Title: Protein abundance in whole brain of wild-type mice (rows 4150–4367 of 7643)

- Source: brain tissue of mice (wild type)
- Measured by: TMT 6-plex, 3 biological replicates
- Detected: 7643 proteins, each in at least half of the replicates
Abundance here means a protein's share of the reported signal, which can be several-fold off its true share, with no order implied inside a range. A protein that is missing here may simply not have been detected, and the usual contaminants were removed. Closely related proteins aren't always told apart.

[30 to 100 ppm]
Gene,Protein name
1700037H04Rik,Protein 1700037H04Rik
1810009A15Rik,Uncharacterized protein C11orf98 homolog
Aars2,"Alanine--tRNA ligase, mitochondrial"
Abca3,Phospholipid-transporting ATPase ABCA3
Abhd17b,Alpha/beta hydrolase domain-containing protein 17B
Acad11,Acyl-CoA dehydrogenase family member 11
Acot2,"Acyl-coenzyme A thioesterase 2, mitochondrial"
Adgrl2,Adhesion G protein-coupled receptor L2
Adi1,Acireductone dioxygenase
Ahdc1,Transcription factor Gibbin
Aifm2,Ferroptosis suppressor protein 1
Akap8l,A-kinase anchor protein 8-like
Amdhd2,N-acetylglucosamine-6-phosphate deacetylase
Anapc4,Putative uncharacterized protein
Ankib1,Ankyrin repeat and IBR domain-containing protein 1
Apoc1,Apolipoprotein C-I
Arhgef17,Rho guanine nucleotide exchange factor 17
Armcx3,Armadillo repeat-containing X-linked protein 3
Armh3,Armadillo-like helical domain-containing protein 3
Bag2,BAG family molecular chaperone regulator 2
Bbs4,BBSome complex member BBS4
Bcl2l2,Bcl-2-like protein 2
Bnip3,BCL2/adenovirus E1B 19 kDa protein-interacting protein 3
Brd3,Bromodomain-containing protein 3
Ccbl1,Ccbl1 protein
Ccnl1,Cyclin-L1
Ccs,Copper chaperone for superoxide dismutase
Cdc42ep1,Cdc42 effector protein 1
Cdk13,Cyclin-dependent kinase 13
Celsr2,Cadherin EGF LAG seven-pass G-type receptor 2
Chmp6,Charged multivesicular body protein 6
Clcc1,"Chloride channel CLIC-like 1, isoform CRA_a"
Clcn2,Chloride channel protein 2
Clvs2,Clavesin-2
Cnn1,Calponin 1
Cnnm3,Metal transporter CNNM3
Cntnap5a,Contactin-associated protein-like 5-1
Commd2,COMM domain-containing protein 2
Cpq,Carboxypeptidase Q
Csdc2,Cold shock domain-containing protein C2
Cuta,Protein CutA
Cyp20a1,Cytochrome P450 20A1
Cyp2s1,Cytochrome P450 2S1
D2hgdh,"D-2-hydroxyglutarate dehydrogenase, mitochondrial"
D8Ertd738e,Leydig cell tumor 10 kDa protein homolog
Dennd10,DENN domain-containing protein 10
Dnajc2,DnaJ homolog subfamily C member 2
Dvl1,Segment polarity protein dishevelled homolog DVL-1
Ebna1bp2,Probable rRNA-processing protein EBP2
Efnb2,Putative uncharacterized protein
Efnb3,Ephrin-B3
Eif1,Eukaryotic translation initiation factor 1
Elapor2,Endosome/lysosome-associated apoptosis and autophagy regulator family member 2
Emc3,ER membrane protein complex subunit 3
Emc8,ER membrane protein complex subunit 8
Endog,"Endonuclease G, mitochondrial"
Enpp5,MKIAA4152 protein
Ercc4,DNA repair endonuclease XPF
Etnppl,Ethanolamine-phosphate phospho-lyase
Fam20b,Glycosaminoglycan xylosylkinase
Fau,Ubiquitin-like FUBI-ribosomal protein eS30 fusion protein
Fbxo3,F-box only protein 3
Fcho1,F-BAR domain only protein 1
Fndc3a,Fibronectin type-III domain-containing protein 3A
Fryl,Protein Fryl
Galk2,Putative uncharacterized protein
Gatad2a,Transcriptional repressor p66 alpha
Gbe1,"1,4-alpha-glucan-branching enzyme"
Gfm2,"Ribosome-releasing factor 2, mitochondrial"
Git2,ARF GTPase-activating protein GIT2
Glmn,Putative uncharacterized protein
Grk3,G protein-coupled receptor kinase 3
Gtf2f1,General transcription factor IIF subunit 1
Gtpbp4,GTP-binding protein 4
Gyg,Glycogenin-1
H2-D1,"H-2 class I histocompatibility antigen, D-B alpha chain"
H3c2,Histone H3.2
Heph,Hephaestin
Igsf9b,Protein turtle homolog B
Ilvbl,2-hydroxyacyl-CoA lyase 2
Ints1,Integrator complex subunit 1
Ints3,Integrator complex subunit 3
Irgq,Immunity-related GTPase family Q protein
Irs2,Insulin receptor substrate 2
Itm2c,Putative uncharacterized protein
Kank4,KN motif and ankyrin repeat domain-containing protein 4
Kbtbd2,MKIAA1489 protein
Kcnb1,Potassium voltage-gated channel subfamily B member 1
Kcnc3,Potassium voltage-gated channel subfamily C member 3
Kcnh1,Voltage-gated delayed rectifier potassium channel KCNH1
Kcnj4,Inward rectifier potassium channel 4
Kctd4,BTB/POZ domain-containing protein KCTD4
Khdrbs2,"KH domain-containing, RNA-binding, signal transduction-associated protein 2"
Lamtor1,Ragulator complex protein LAMTOR1
Larp4b,La-related protein 4B
Las1l,Ribosomal biogenesis protein LAS1L
Limd2,LIM domain-containing protein 2
Lrrk2,Leucine-rich repeat serine/threonine-protein kinase 2
Lsm14b,Protein LSM14 homolog B
Macrod1,ADP-ribose glycohydrolase MACROD1
Maea,E3 ubiquitin-protein transferase MAEA
Maip1,"m-AAA protease-interacting protein 1, mitochondrial"
Map1lc3b,Microtubule-associated protein 1 light chain 3 beta
Map4k5,Mitogen-activated protein kinase kinase kinase kinase
Mef2c,Myocyte-specific enhancer factor 2C
Mrpl21,Large ribosomal subunit protein bL21m
Mrpl3,Mitochondrial ribosomal protein L3
Mrpl55,Large ribosomal subunit protein mL55
Mtmr3,"Phosphatidylinositol-3,5-bisphosphate 3-phosphatase MTMR3"
Mtr,Methionine synthase
Napepld,N-acyl-phosphatidylethanolamine-hydrolyzing phospholipase D
Nat10,RNA cytidine acetyltransferase
ND4,NADH-ubiquinone oxidoreductase chain 4
Nek9,MKIAA1995 protein
Nelfb,Negative elongation factor B
Nell2,Putative uncharacterized protein
Nenf,Neudesin
Nexn,Nexilin beta
Nop2,Putative ribosomal RNA methyltransferase NOP2
Nsdhl,NAD(P) dependent steroid dehydrogenase-like
Nt5c1a,Cytosolic 5'-nucleotidase 1A
Nt5c3b,7-methylguanosine phosphate-specific 5'-nucleotidase
Nudt12,Putative uncharacterized protein
Nudt18,8-oxo-dGDP phosphatase NUDT18
Optn,Optineurin
Osgep,tRNA N6-adenosine threonylcarbamoyltransferase
Otud6b,Deubiquitinase OTUD6B
Oxa1l,Putative uncharacterized protein
Oxsm,"3-oxoacyl-[acyl-carrier-protein] synthase, mitochondrial"
Pald1,Paladin
Palmd,Palmdelphin
Pcif1,RIKEN cDNA F730014I05
Pcyt1b,Choline-phosphate cytidylyltransferase B
Pde12,"2',5'-phosphodiesterase 12"
Pde1c,"Dual specificity calcium/calmodulin-dependent 3',5'-cyclic nucleotide phosphodiesterase 1C"
Pgbd5,PiggyBac transposable element-derived protein 5
Phf5a,PHD finger-like domain-containing protein 5A
Pnkp,Bifunctional polynucleotide phosphatase/kinase
Polr2m,DNA-directed RNA polymerase II subunit GRINL1A
Ppil4,Peptidyl-prolyl cis-trans isomerase-like 4
Ppp3cc,Serine/threonine-protein phosphatase
Ppp4c,Serine/threonine-protein phosphatase
Prkcz,Protein kinase C zeta type
PSME2b,"MCG22048, isoform CRA_c"
Ptgfrn,Prostaglandin F2 receptor negative regulator
Ptk7,Inactive tyrosine-protein kinase 7
Ptprt,Receptor-type tyrosine-protein phosphatase T
Q3V455,Nicotinamide-nucleotide adenylyltransferase
Rab33a,Ras-related protein Rab-33A
Rabl3,Rab-like protein 3
Rac3,Ras-related C3 botulinum toxin substrate 3
Rad21,RAD21 homolog (S. pombe)
Ralgps1,Ras-specific guanine nucleotide-releasing factor RalGPS1
Ranbp6,Ran-binding protein 6
Rbbp4,Histone-binding protein RBBP4
Rbm33,RNA-binding protein 33
Rgs17,"Regulator of G-protein signaling 17, isoform CRA_b"
Ric8b,Chaperone Ric-8B
Rims3,Regulating synaptic membrane exocytosis 3
Rnf141,Putative uncharacterized protein
Rnps1,RNA/DNA-binding protein
Scaf11,MKIAA3013 protein
Scaf8,SR-related and CTD-associated factor 8
Scamp4,"Secretory carrier membrane protein 4, isoform CRA_e"
Scn3b,MKIAA1158 protein
Sdcbp,Syntenin-1
Sdhd,"Succinate dehydrogenase [ubiquinone] cytochrome b small subunit, mitochondrial"
Sec11a,"Sec11-like 1 (S. cerevisiae), isoform CRA_d"
Selenom,Selenoprotein M
Serpina1b,Alpha-1-antitrypsin 1-2
Serpini1,Neuroserpin
Sfr1,Swi5-dependent recombination DNA repair protein 1 homolog
Sh3bp1,SH3 domain-binding protein 1
Sidt1,SID1 transmembrane family member 1
Slc13a3,Na(+)/dicarboxylate cotransporter 3
Slc13a5,Na(+)/citrate cotransporter
Slc25a16,Solute carrier family 25 member 16
Slc7a5,Putative uncharacterized protein
Smpdl3b,Putative uncharacterized protein
Smyd3,Putative uncharacterized protein
Snap23,Synaptosomal-associated protein
Snrpc,U1 small nuclear ribonucleoprotein C
Snrpd3,Small nuclear ribonucleoprotein Sm D3
Sorcs1,VPS10 domain-containing receptor SorCS1
Sos2,Son of sevenless homolog 2
Spag1,Sperm-associated antigen 1
Stag1,Cohesin subunit SA-1
Stx17,Syntaxin-17
Synm,Synemin
Szt2,KICSTOR complex protein SZT2
Tdrd3,Tudor domain-containing protein 3
Terf2ip,Telomeric repeat-binding factor 2-interacting protein 1
Thnsl2,Threonine synthase-like 2
Tiam2,Rho guanine nucleotide exchange factor TIAM2
Timm8a1,Mitochondrial import inner membrane translocase subunit Tim8 A
Tmcc1,Transmembrane and coiled-coil domains protein 1
Tmem126a,Transmembrane protein 126A
Tmem38a,Trimeric intracellular cation channel type A
Tnrc6b,Trinucleotide repeat-containing gene 6B protein
Trappc13,Trafficking protein particle complex subunit 13
Trp53i11,Tumor protein p53-inducible protein 11
Ttc5,Tetratricopeptide repeat protein 5
Tubgcp3,Gamma-tubulin complex component 3
Txnrd3,Thioredoxin reductase 3
Ube2h,Putative uncharacterized protein
Ube2q1,Ubiquitin-conjugating enzyme E2 Q1
Ubr5,E3 ubiquitin-protein ligase UBR5
Ufc1,Ubiquitin-fold modifier-conjugating enzyme 1
Unc45a,Protein unc-45 homolog A
Uprt,Uracil phosphoribosyltransferase homolog
Urod,Uroporphyrinogen decarboxylase
Usp25,Ubiquitin carboxyl-terminal hydrolase 25
Usp46,Ubiquitin carboxyl-terminal hydrolase 46
Vav3,Guanine nucleotide exchange factor VAV3
Vps9d1,VPS9 domain-containing protein 1
Wdr5,WD repeat-containing protein 5
Zdhhc17,Palmitoyltransferase ZDHHC17
Zw10,Centromere/kinetochore protein zw10 homolog